## Homo sapiens S100A7 (Protein S100-A7) [P31151]

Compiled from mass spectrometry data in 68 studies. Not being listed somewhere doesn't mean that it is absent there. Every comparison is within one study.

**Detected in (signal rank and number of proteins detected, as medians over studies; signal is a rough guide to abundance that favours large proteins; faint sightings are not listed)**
organotypic epidermis  #4 of 6700 (1 study)
skin organoid epidermis  #11 of 7100 (1 study)
stratum corneum  #24 of 1800 (2 studies, 5 to 43)
vagina (microbial community with Homo sapiens)  #25 of 520 (1 study)
head and neck squamous cell carcinoma tumor  #140 of 9200 (1 study)
sweat  #66 of 920 (2 studies, 63 to 68)
tumor interstitial fluid  #93 of 1400 (2 studies, 11 to 180)
dermal interstitial fluid  #90 of 1300 (1 study)
municipal wastewater influent (microbial community with Homo sapiens)  #240 of 9000 (1 study)
gingiva  #97 of 1400 (1 study)
epidermis  #100 of 1000 (3 studies, 35 to 100)
dental plaque (microbial community with Homo sapiens)  #200 of 2500 (1 study)
saliva  #130 of 740 (11 studies, middle half 120 to 270)
skin  #210 of 1800 (14 studies, middle half 48 to 430)
inner foreskin  #140 of 580 (1 study)
oral squamous cell carcinoma  #430 of 4600 (1 study)
melanoma  #540 of 6100 (2 studies, 200 to 870)
sputum  #290 of 1800 (2 studies, 100 to 480)
buccal epithelial cells  #180 of 440 (1 study)
melanoma tumor  #520 of 2700 (1 study)
skin epidermis  #160 of 240 (1 study)
saliva (microbial community with Homo sapiens)  #400 of 1400 (1 study)
wound fluid  #340 of 750 (1 study)
skin tumor  #290 of 530 (1 study)
skin dermal-epidermal junction  #400 of 920 (1 study)
cervix  #290 of 460 (1 study)
gingival crevicular fluid  #410 of 880 (1 study)
outer foreskin  #340 of 600 (1 study)
anus  #710 of 2600 (1 study)
esophagus  #1500 of 4600 (4 studies, 560 to 2000)
A431 cells  #1700 of 4400 (1 study)
N/TERT-1 keratinocytes  #2700 of 6900 (1 study)
HGEK-16 gingival keratinocytes (Homo sapiens with Aggregatibacter aphrophilus)  #2100 of 3300 (1 study)

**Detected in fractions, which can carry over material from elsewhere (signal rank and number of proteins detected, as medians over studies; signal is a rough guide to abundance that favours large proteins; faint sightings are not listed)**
skin, amyloid fibril extract  #180 of 1900 (1 study)
HaCaT cells, culture medium  #310 of 1300 (1 study)

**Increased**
lesional vs non-lesional skin of psoriasis patients, in laser-microdissected dermis of human skin biopsies: 4.1x (n=8)
Barrett's esophagus vs normal esophagus, in esophageal biopsies from humans: 1.9x (n=5)
lesional vs non-lesional skin of psoriasis patients, in laser-microdissected inner epidermis (excluding stratum corneum) of human skin biopsies: 15x (n=8)
lesional psoriasis skin vs healthy control skin, in laser-microdissected inner epidermis (excluding stratum corneum) of human skin biopsies: 74x (n=8)
psoriatic lesional skin vs healthy skin, in skin biopsies of human volunteers and psoriasis patients: 78x (n=5)
lesional vs normally looking skin of psoriasis patients, in skin biopsies of human volunteers and psoriasis patients: 7.5x (n=5)
skin incision vs contralateral non-incised skin, in skin biopsies of human volunteers: 2x (n=21)
2 days after wounding vs 1 day after wounding, in full-thickness skin biopsies from leg wounds of healthy older adults: 1.6x (n=14)
7 days after wounding vs 1 day after wounding, in full-thickness skin biopsies from leg wounds of healthy older adults: 4.1x (n=14)
squamous cell carcinoma vs basal cell carcinoma, in tumour interstitial fluid from human skin tumour biopsies: 5.7x (n=7)

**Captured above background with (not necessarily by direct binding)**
wild-type envelope pull-down vs control pull-down, in anti-FLAG pull-downs from human HaCaT keratinocytes expressing FLAG-tagged dengue virus envelope protein: 3.3x (n=3)